== Oryza sativa Os07g0586200 protein (Os07g0586200) [Q7XHN4] ==

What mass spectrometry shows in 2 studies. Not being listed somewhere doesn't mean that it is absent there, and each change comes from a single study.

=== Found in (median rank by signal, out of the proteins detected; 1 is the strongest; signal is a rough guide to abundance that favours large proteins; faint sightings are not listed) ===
shoot (Oryza sativa with Rhizoctonia solani)  no. 920 of 4300 (1 study)
shoot  no. 1000 of 4300 (1 study)
seedling  no. 2900 of 4200 (1 study)